# CELE_F56C9.6 – ZM domain-containing protein in Caenorhabditis elegans

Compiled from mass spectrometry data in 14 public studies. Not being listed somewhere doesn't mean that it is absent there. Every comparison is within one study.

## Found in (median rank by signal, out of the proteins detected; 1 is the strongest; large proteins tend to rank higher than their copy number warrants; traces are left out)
- gonad: no. 1000 of 2500 (1 study)
- whole organism: no. 1800 of 4500 (3 studies, 1300 to 2000)
- young adult: no. 2500 of 5200 (2 studies, 1800 to 3200)
- whole body: no. 2600 of 5100 (3 studies, 2400 to 2900)
- whole animal: no. 3200 of 5500 (2 studies)

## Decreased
- insoluble protein aggregates from Caenorhabditis elegans | day 6 vs day 0, wild type | quantified only in wt D0 (n=3)
- whole Caenorhabditis elegans worms | ufd-3 mutant vs wild type | 1.8x (n=3)
- whole adult Caenorhabditis elegans worms fed E. coli HT115 | adult day 12 vs adult day 2, both control RNAi | 2.4x (n=5)

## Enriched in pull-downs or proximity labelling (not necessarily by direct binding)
- TurboID proximity-labelling pull-downs from adult Caenorhabditis elegans | TurboID::PRG-1 pull-down vs TurboID::PIE-1 3'UTR control | 7.5x (n=3)
- TurboID proximity-labelling pull-downs from adult Caenorhabditis elegans | TurboID::NPP-14 pull-down vs TurboID::PIE-1 3'UTR control | 5.1x (n=3)
- oligo(dT) pull-downs from young adult wild-type Caenorhabditis elegans worms | UV-crosslinked vs non-crosslinked oligo(dT) capture, wild type | quantified only in WT crosslinked (n=2)
- oligo(dT) pull-downs from young adult vhl-1(ok161) mutant Caenorhabditis elegans worms | UV-crosslinked vs non-crosslinked oligo(dT) capture, vhl-1(ok161) mutant | 140x (n=2)